Plasma metabolites in diabetic db/db versus lean db/m mice at night

db/db mice lack a functional leptin receptor and become obese and diabetic, whereas heterozygous db/m mice stay lean. Plasma was collected from chow-fed males at 10 months of age at ZT17, in the dark phase when mice are active and feed. It was analysed by untargeted reversed-phase LC-MS in negative ion mode.

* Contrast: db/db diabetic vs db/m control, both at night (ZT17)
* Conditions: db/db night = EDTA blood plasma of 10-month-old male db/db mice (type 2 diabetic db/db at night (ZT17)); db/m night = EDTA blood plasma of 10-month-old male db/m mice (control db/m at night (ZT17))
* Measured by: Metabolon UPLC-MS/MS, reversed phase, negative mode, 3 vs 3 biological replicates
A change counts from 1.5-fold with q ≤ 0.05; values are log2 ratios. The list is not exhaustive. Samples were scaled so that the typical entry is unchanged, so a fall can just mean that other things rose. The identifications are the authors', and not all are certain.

Of 290 compounds compared, 4 were higher and 11 lower in “db/db night” than in “db/m night”.

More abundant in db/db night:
* Dihydrocaffeic acid sulfate  +3.8, 3/3 agree
* Corticosterone  +1.8, 3/3 agree
* EPA  +1.2, 3/3 agree
* N2,N5-Diacetylornithine  +0.9, 3/3 agree

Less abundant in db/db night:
* 1,5-Anhydroglucitol  -6.1, 3/3 agree
* Methyl glucopyranoside  -5.9, 3/3 agree
* Indoxyl glucuronide  -3.7, 3/3 agree
* S-Adenosylhomocysteine  -2.7, 3/3 agree
* N-Acetylcarnosine  -2.2, 3/3 agree
* p-Cresol glucuronide  -2.1, 3/3 agree
* Equol sulfate  -1.9, 3/3 agree
* Ophthalmic acid  -1.8, 3/3 agree
* 3-Hydroxypropylmercapturic acid  -1.6, 3/3 agree
* N-Formylmethionine  -1.3, 3/3 agree
* p-Cresol sulfate  -1.0, 3/3 agree

1,5-Anhydroglucitol and methyl glucopyranoside are strongly reduced, a hallmark of hyperglycemia. Corticosterone is higher, matching the raised glucocorticoid levels known in db/db mice. Several microbial-derived conjugates (indoxyl glucuronide, p-cresol glucuronide and sulfate, equol sulfate) are lower.